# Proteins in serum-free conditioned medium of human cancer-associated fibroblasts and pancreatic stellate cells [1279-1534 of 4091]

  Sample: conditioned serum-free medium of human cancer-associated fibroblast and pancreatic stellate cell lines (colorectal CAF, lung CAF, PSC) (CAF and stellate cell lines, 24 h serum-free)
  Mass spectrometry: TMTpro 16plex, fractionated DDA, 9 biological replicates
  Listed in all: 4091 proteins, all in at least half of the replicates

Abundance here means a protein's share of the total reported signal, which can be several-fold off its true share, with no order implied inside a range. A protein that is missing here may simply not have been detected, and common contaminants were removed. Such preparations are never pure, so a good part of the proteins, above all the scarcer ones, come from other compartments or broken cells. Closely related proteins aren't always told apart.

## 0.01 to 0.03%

| gene name | description | usual location |
| --- | --- | --- |
| AASDHPPT | L-aminoadipate-semialdehyde dehydrogenase-phosphopantetheinyl transferase | cytoplasm and cytosol |
| ACACA | Acetyl-CoA carboxylase 1 | cytoplasm and cytosol |
| ACO2 | Aconitate hydratase, mitochondrial | mitochondrion |
| ADAM17 | Disintegrin and metalloproteinase domain-containing protein 17 | cell membrane |
| ADGRG6 | Adhesion G-protein coupled receptor G6 | cell membrane |
| ADIRF | Adipogenesis regulatory factor | nucleus |
| AGL | Glycogen debranching enzyme | cytoplasm |
| AHCTF1 | Protein ELYS | cytoplasm and nucleus |
| AIP | AH receptor-interacting protein | cytoplasm |
| ALDH16A1 | Aldehyde dehydrogenase family 16 member A1 |  |
| ALYREF | THO complex subunit 4 | nucleus and cytoplasm |
| ANGPTL4 | Angiopoietin-related protein 4 | secreted and extracellular space |
| ANXA10 | Annexin A10 |  |
| ANXA11 | Annexin A11 | cytoplasm and melanosome |
| ANXA3 | Annexin A3 |  |
| AP1M1 | AP-1 complex subunit mu-1 | Golgi and cytoplasmic vesicle |
| AP3B1 | AP-3 complex subunit beta-1 | cytoplasmic vesicle and clathrin-coated vesicle membrane |
| AP3D1 | AP-3 complex subunit delta-1 | cytoplasm and Golgi |
| APRT | Adenine phosphoribosyltransferase | cytoplasm |
| ARGLU1 | Arginine and glutamate-rich protein 1 | nucleus and chromosome |
| ARHGAP18 | Rho GTPase-activating protein 18 | cytoplasm |
| ASPH | Aspartyl/asparaginyl beta-hydroxylase | endoplasmic reticulum and sarcoplasmic reticulum membrane |
| ATP5PF | ATP synthase peripheral stalk subunit F6, mitochondrial | mitochondrion |
| ATP6AP1 | V-type proton ATPase subunit S1 | endoplasmic reticulum and cytoplasmic vesicle |
| AZGP1 | Zinc-alpha-2-glycoprotein | secreted |
| B3GNT3 | N-acetyllactosaminide beta-1,3-N-acetylglucosaminyltransferase 3 | Golgi |
| BAG2 | BAG family molecular chaperone regulator 2 |  |
| BLVRB | Flavin reductase (NADPH) | cytoplasm |
| C21orf33 | Glutamine amidotransferase-like class 1 domain-containing protein 3B, mitochondrial |  |
| C9orf78 | Splicing factor C9orf78 | nucleus and chromosome |
| CAPZA2 | F-actin-capping protein subunit alpha-2 |  |
| CCDC86 | Coiled-coil domain-containing protein 86 | nucleus and chromosome |
| CD151 | CD151 antigen | cell membrane |
| CD46 | Membrane cofactor protein | cytoplasmic vesicle and secretory vesicle |
| CD55 | Complement decay-accelerating factor | cell membrane and secreted |
| CD9 | CD9 antigen | cell membrane and membrane |
| CDC73 | Parafibromin | nucleus |
| CDH3 | Cadherin-3 | cell membrane |
| CDK1 | Cyclin-dependent kinase 1 | nucleus and cytoplasm |
| CFDP1 | Craniofacial development protein 1 | chromosome and centromere |
| CGN | Cingulin | cell junction and tight junction |
| CGREF1 | Cell growth regulator with EF hand domain protein 1 | secreted |
| CHMP4B | Charged multivesicular body protein 4b | cytoplasm and cytosol |
| CHORDC1 | Cysteine and histidine-rich domain-containing protein 1 |  |
| CHST14 | Carbohydrate sulfotransferase 14 | Golgi |
| CIAPIN1 | Anamorsin | cytoplasm and nucleus |
| CIRBP | Cold-inducible RNA-binding protein | nucleus and nucleoplasm |
| CLINT1 | Clathrin interactor 1 | cytoplasm and perinuclear region |
| CMBL | Carboxymethylenebutenolidase homolog | cytoplasm and cytosol |
| CNOT1 | CCR4-NOT transcription complex subunit 1 | cytoplasm and p-body |
| COMT | Catechol O-methyltransferase | cytoplasm and cell membrane |
| COPS2 | COP9 signalosome complex subunit 2 | cytoplasm and nucleus |
| COPS5 | COP9 signalosome complex subunit 5 | cytoplasm and cytosol |
| CPSF1 | Cleavage and polyadenylation specificity factor subunit 1 | nucleus and nucleoplasm |
| CRABP2 | Cellular retinoic acid-binding protein 2 | cytoplasm and endoplasmic reticulum |
| CSNK2A1 | Casein kinase II subunit alpha | nucleus |
| CSTF3 | Cleavage stimulation factor subunit 3 | nucleus |
| CXCL5 | C-X-C motif chemokine 5 | secreted |
| CYFIP1 | Cytoplasmic FMR1-interacting protein 1 | cytoplasm and perinuclear region |
| DCPS | m7GpppX diphosphatase | cytoplasm and nucleus |
| DCTPP1 | dCTP pyrophosphatase 1 | mitochondrion and nucleus |
| DDAH2 | Putative hydrolase DDAH2 | cytoplasm and mitochondrion |
| DDX27 | Probable ATP-dependent RNA helicase DDX27 | nucleus and nucleolus |
| DES | Desmin | cytoplasm and myofibril |
| DFFA | DNA fragmentation factor subunit alpha | cytoplasm |
| DIDO1 | Death-inducer obliterator 1 | cytoplasm and nucleus |
| DNASE2 | Deoxyribonuclease-2-alpha | lysosome |
| DNM2 | Dynamin-2 | cytoplasm and cytoskeleton |
| EEF1A2 | Elongation factor 1-alpha 2 | endoplasmic reticulum |
| EHD2 | EH domain-containing protein 2 | cell membrane and membrane |
| EHD4 | EH domain-containing protein 4 | early endosome membrane and recycling endosome membrane |
| EIF1 | Eukaryotic translation initiation factor 1 | cytoplasm |
| EIF2B1 | Translation initiation factor eIF2B subunit alpha | cytoplasm and cytosol |
| EIF3K | Eukaryotic translation initiation factor 3 subunit K | nucleus and cytoplasm |
| EIF3M | Eukaryotic translation initiation factor 3 subunit M | cytoplasm |
| ELOB | Elongin-B | nucleus |
| ENSA | Alpha-endosulfine | cytoplasm |
| ENSEMBL:ENSBTAP00000018229 | (Bos taurus) 54 kDa protein |  |
| ENSEMBL:ENSBTAP00000031360 | (Bos taurus) 55 kDa protein |  |
| ERAP2 | Endoplasmic reticulum aminopeptidase 2 | endoplasmic reticulum |
| ERBIN | Erbin | cell junction and hemidesmosome |
| ERH | Enhancer of rudimentary homolog | nucleus |
| ESD | S-formylglutathione hydrolase | cytoplasm and cytoplasmic vesicle |
| EWSR1 | RNA-binding protein EWS | nucleus and cytoplasm |
| FEN1 | Flap endonuclease 1 | nucleus and nucleolus |
| FERMT3 | Fermitin family homolog 3 | cell projection and podosome |
| FHL3 | Four and a half LIM domains protein 3 | nucleus and cytoplasm |
| FIP1L1 | Pre-mRNA 3'-end-processing factor FIP1 | nucleus |
| FTH1 | Ferritin heavy chain | cytoplasm and lysosome |
| G3BP2 | Ras GTPase-activating protein-binding protein 2 | cytoplasm and stress granule |
| GALNT10 | Polypeptide N-acetylgalactosaminyltransferase 10 | Golgi |
| GALNT7 | N-acetylgalactosaminyltransferase 7 | Golgi |
| GCLC | Glutamate--cysteine ligase catalytic subunit |  |
| GLA | Alpha-galactosidase A | lysosome |
| GM2A | Ganglioside GM2 activator | lysosome |
| GMPR2 | GMP reductase 2 |  |
| GNAS | Guanine nucleotide-binding protein G(s) subunit alpha isoforms XLas | cell membrane and apical cell membrane |
| GORASP2 | Golgi reassembly-stacking protein 2 | Golgi and endoplasmic reticulum |
| GRWD1 | Glutamate-rich WD repeat-containing protein 1 | nucleus and nucleolus |
| GTF2F1 | General transcription factor IIF subunit 1 | nucleus |
| GYS1 | Glycogen [starch] synthase, muscle |  |
| H1-4 | Histone H1.4 | nucleus and chromosome |
| HADH | Hydroxyacyl-coenzyme A dehydrogenase, mitochondrial | mitochondrion |
| HAT1 | Histone acetyltransferase type B catalytic subunit | nucleus and mitochondrion |
| HDAC1 | Histone deacetylase 1 | nucleus |
| HIBCH | 3-hydroxyisobutyryl-CoA hydrolase, mitochondrial | mitochondrion |
| HMGB2 | High mobility group protein B2 | nucleus and chromosome |
| HSPA4L | Heat shock 70 kDa protein 4L | cytoplasm and nucleus |
| HTATSF1 | 17S U2 SnRNP complex component HTATSF1 | nucleus and chromosome |
| HYPK | Huntingtin-interacting protein K | nucleus and cytoplasm |
| IGSF8 | Immunoglobulin superfamily member 8 | cell membrane |
| IST1 | IST1 homolog | cytoplasmic vesicle and cytoplasm |
| KIFBP | KIF-binding protein | cytoplasm and cytoskeleton |
| KYAT3 | Kynurenine--oxoglutarate transaminase 3 |  |
| LOXL1 | Lysyl oxidase homolog 1 | secreted and extracellular space |
| LRG1 | Leucine-rich alpha-2-glycoprotein | secreted |
| LRPAP1 | Alpha-2-macroglobulin receptor-associated protein | rough endoplasmic reticulum lumen and endoplasmic reticulum |
| LUC7L3 | Luc7-like protein 3 | nucleus |
| LUZP1 | Leucine zipper protein 1 | cytoplasm and cytoskeleton |
| MACROH2A1 | Core histone macro-H2A.1 | nucleus and chromosome |
| MAN2B2 | Epididymis-specific alpha-mannosidase | secreted |
| MAT2B | Methionine adenosyltransferase 2 subunit beta |  |
| MBTPS1 | Membrane-bound transcription factor site-1 protease | endoplasmic reticulum and Golgi |
| MCMBP | Mini-chromosome maintenance complex-binding protein | nucleus |
| MCTS1 | Malignant T-cell-amplified sequence 1 | cytoplasm |
| MDC1 | Mediator of DNA damage checkpoint protein 1 | nucleus and chromosome |
| ME2 | NAD-dependent malic enzyme, mitochondrial | mitochondrion |
| MELTF | Melanotransferrin | cell membrane |
| MIA3 | Transport and Golgi organization protein 1 homolog | endoplasmic reticulum |
| MIF | Macrophage migration inhibitory factor | secreted and cytoplasm |
| MRC2 | C-type mannose receptor 2 | membrane |
| MRE11 | Double-strand break repair protein MRE11 | nucleus and chromosome |
| MRPL12 | Large ribosomal subunit protein bL12m | mitochondrion |
| MRTO4 | mRNA turnover protein 4 homolog | nucleus and nucleolus |
| MSH2 | DNA mismatch repair protein Msh2 | nucleus and chromosome |
| MSH6 | DNA mismatch repair protein Msh6 | nucleus and chromosome |
| MTA2 | Metastasis-associated protein MTA2 | nucleus |
| MTAP | S-methyl-5'-thioadenosine phosphorylase | cytoplasm and nucleus |
| MXRA8 | Matrix remodeling-associated protein 8 | cell membrane and cell junction |
| MYBBP1A | Myb-binding protein 1A | cytoplasm and nucleus |
| MYO18A | Unconventional myosin-XVIIIa | Golgi and cytoplasm |
| NAA10 | N-alpha-acetyltransferase 10 | cytoplasm and nucleus |
| NAE1 | NEDD8-activating enzyme E1 regulatory subunit | cell membrane |
| NAGK | N-acetyl-D-glucosamine kinase |  |
| NAPRT | Nicotinate phosphoribosyltransferase | cytoplasm and cytosol |
| NCAPD2 | Condensin complex subunit 1 | nucleus and cytoplasm |
| NECTIN2 | Nectin-2 | cell membrane |
| NHERF1 | Na(+)/H(+) exchange regulatory cofactor NHE-RF1 | cytoplasm and apical cell membrane |
| NMI | N-myc-interactor | cytoplasm and nucleus |
| NOP58 | Nucleolar protein 58 | nucleus and nucleolus |
| NSRP1 | Nuclear speckle splicing regulatory protein 1 | nucleus |
| NT5DC1 | 5'-nucleotidase domain-containing protein 1 |  |
| NTN4 | Netrin-4 | secreted and extracellular space |
| NUDCD1 | NudC domain-containing protein 1 | cytoplasm and nucleus |
| NUTF2 | Nuclear transport factor 2 | cytoplasm and cytosol |
| OGFR | Opioid growth factor receptor | cytoplasm and nucleus |
| OLFML2A | Olfactomedin-like protein 2A | secreted |
| OPA1 | Dynamin-like GTPase OPA1, mitochondrial | mitochondrion |
| PCK2 | Phosphoenolpyruvate carboxykinase [GTP], mitochondrial | mitochondrion |
| PDGFC | Platelet-derived growth factor C | cytoplasm and cytosol |
| PDGFD | Platelet-derived growth factor D | secreted |
| PDLIM4 | PDZ and LIM domain protein 4 | cytoplasm and cytoskeleton |
| PDXK | Pyridoxal kinase | cytoplasm and cytosol |
| PFKL | ATP-dependent 6-phosphofructokinase, liver type | cytoplasm |
| PIN4 | Peptidyl-prolyl cis-trans isomerase NIMA-interacting 4 | nucleus and nucleolus |
| PINX1 | PIN2/TERF1-interacting telomerase inhibitor 1 | nucleus and nucleolus |
| PLAUR | Urokinase plasminogen activator surface receptor | cell membrane and cell projection |
| PLPBP | Pyridoxal phosphate homeostasis protein |  |
| PLS1 | Plastin-1 | cytoplasm and cell projection |
| POLR1G | DNA-directed RNA polymerase I subunit RPA34 | nucleus and nucleolus |
| PPAT | Amidophosphoribosyltransferase |  |
| PPID | Peptidyl-prolyl cis-trans isomerase D | cytoplasm and nucleus |
| PPIL3 | Peptidyl-prolyl cis-trans isomerase-like 3 |  |
| PPIL4 | Peptidyl-prolyl cis-trans isomerase-like 4 | nucleus |
| PPP1R2 | Protein phosphatase inhibitor 2 |  |
| PPP1R8 | Nuclear inhibitor of protein phosphatase 1 | nucleus and cytoplasm |
| PSIP1 | PC4 and SFRS1-interacting protein | nucleus |
| PSMB8 | Proteasome subunit beta type-8 | cytoplasm and nucleus |
| PSMD7 | 26S proteasome non-ATPase regulatory subunit 7 |  |
| PSMD9 | 26S proteasome non-ATPase regulatory subunit 9 |  |
| PSME3IP1 | PSME3-interacting protein | nucleus |
| PTGES3 | Prostaglandin E synthase 3 | cytoplasm |
| PURA | Transcriptional activator protein Pur-alpha | nucleus |
| PURB | Transcriptional regulator protein Pur-beta | nucleus |
| QNG1 | Queuosine 5'-phosphate N-glycosylase/hydrolase |  |
| RAB11FIP1 | Rab11 family-interacting protein 1 | recycling endosome and cytoplasmic vesicle |
| RAB1B | Ras-related protein Rab-1B | cytoplasm and membrane |
| RAD21 | Double-strand-break repair protein rad21 homolog | nucleus and chromosome |
| RAD23A | UV excision repair protein RAD23 homolog A | nucleus |
| RAE1 | mRNA export factor RAE1 | cytoplasm and nucleus |
| RAI14 | Ankycorbin | cytoplasm and cytoskeleton |
| RBBP5 | Retinoblastoma-binding protein 5 | nucleus |
| RBBP6 | E3 ubiquitin-protein ligase RBBP6 | nucleus and nucleolus |
| RBM10 | RNA-binding protein 10 | nucleus |
| RBM17 | Splicing factor 45 | nucleus |
| REEP5 | Receptor expression-enhancing protein 5 | endoplasmic reticulum and sarcoplasmic reticulum membrane |
| RIF1 | Telomere-associated protein RIF1 | nucleus and chromosome |
| RNF20 | E3 ubiquitin-protein ligase BRE1A | nucleus |
| RNMT | mRNA cap guanine-N(7) methyltransferase | nucleus |
| RPL11 | Large ribosomal subunit protein uL5 | nucleus and nucleolus |
| RPL15 | Large ribosomal subunit protein eL15 | cytoplasm |
| RPL31 | Large ribosomal subunit protein eL31 | cytoplasm |
| RPL36 | Large ribosomal subunit protein eL36 | cytoplasm and cytosol |
| RPL9 | Large ribosomal subunit protein uL6 | cytoplasm |
| RPRD1B | Regulation of nuclear pre-mRNA domain-containing protein 1B | nucleus |
| RPS15 | Small ribosomal subunit protein uS19 | cytoplasm |
| RPS27A | Ubiquitin-ribosomal protein eS31 fusion protein | cytoplasm and nucleus |
| RPS28 | Small ribosomal subunit protein eS28 | cytoplasm and cytosol |
| RRP9 | U3 small nucleolar RNA-interacting protein 2 | nucleus and nucleolus |
| RTF1 | RNA polymerase-associated protein RTF1 homolog | nucleus and nucleoplasm |
| S100A10 | Protein S100-A10 |  |
| SAFB2 | Scaffold attachment factor B2 | cytoplasm and nucleus |
| SCP2 | Sterol carrier protein 2 | peroxisome and cytoplasm |
| SDC1 | Syndecan-1 | membrane and secreted |
| SEC22B | Vesicle-trafficking protein SEC22b | endoplasmic reticulum and Golgi |
| SEMA5A | Semaphorin-5A | membrane |
| SERPINB8 | Serpin B8 | cytoplasm |
| SERPINI1 | Neuroserpin | secreted and cytoplasmic vesicle |
| SF3A3 | Splicing factor 3A subunit 3 | nucleus |
| SHTN1 | Shootin-1 | perikaryon and cell projection |
| SIL1 | Nucleotide exchange factor SIL1 | endoplasmic reticulum |
| SLC4A1AP | Kanadaptin | nucleus and cytoplasm |
| SLTM | SAFB-like transcription modulator | nucleus |
| SMU1 | WD40 repeat-containing protein SMU1 | cytoplasm and nucleus |
| SOD3 | Extracellular superoxide dismutase [Cu-Zn] | secreted and extracellular space |
| SORL1 | Sortilin-related receptor | Golgi and endosome membrane |
| SRP14 | Signal recognition particle 14 kDa protein | cytoplasm |
| SRP9 | Signal recognition particle 9 kDa protein | cytoplasm |
| SRSF2 | Serine/arginine-rich splicing factor 2 | nucleus and nucleoplasm |
| STAM | Signal transducing adapter molecule 1 | cytoplasm and early endosome membrane |
| SUMF2 | Inactive C-alpha-formylglycine-generating enzyme 2 | endoplasmic reticulum |
| SYAP1 | Synapse-associated protein 1 | cytoplasm and perinuclear region |
| TACC3 | Transforming acidic coiled-coil-containing protein 3 | cytoplasm and cytoskeleton |
| TATDN1 | Deoxyribonuclease TATDN1 | nucleus |
| TCEAL3 | Transcription elongation factor A protein-like 3 | nucleus |
| TGFB2 | Transforming growth factor beta-2 proprotein | secreted and extracellular space |
| THUMPD1 | THUMP domain-containing protein 1 |  |
| TIPRL | TIP41-like protein | cytoplasm |
| TMEM132A | Transmembrane protein 132A | Golgi and endoplasmic reticulum |
| TNFRSF21 | Tumor necrosis factor receptor superfamily member 21 | cell membrane |
| TNFRSF6B | Tumor necrosis factor receptor superfamily member 6B | secreted |
| TRA2A | Transformer-2 protein homolog alpha | nucleus |
| TRIM25 | E3 ubiquitin/ISG15 ligase TRIM25 | cytoplasm and stress granule |
| TRIP6 | Thyroid receptor-interacting protein 6 | cytoplasm and cytoskeleton |
| TSNAX | Translin-associated protein X | cytoplasm and perinuclear region |
| TUBA1C | Tubulin alpha-1C chain | cytoplasm and cytoskeleton |
| UBA3 | NEDD8-activating enzyme E1 catalytic subunit |  |
| UBE2L3 | Ubiquitin-conjugating enzyme E2 L3 | nucleus and cytoplasm |
| UCHL3 | Ubiquitin carboxyl-terminal hydrolase isozyme L3 | cytoplasm |
| UNC45A | Protein unc-45 homolog A | cytoplasm and perinuclear region |
| USP39 | Ubiquitin carboxyl-terminal hydrolase 39 | nucleus |
| VAPA | Vesicle-associated membrane protein-associated protein A | endoplasmic reticulum and cell membrane |
| VPS29 | Vacuolar protein sorting-associated protein 29 | cytoplasm and membrane |
| WDR12 | Ribosome biogenesis protein WDR12 | nucleus and nucleolus |
| XPO5 | Exportin-5 | nucleus and cytoplasm |
| ZFR | Zinc finger RNA-binding protein | nucleus and cytoplasm |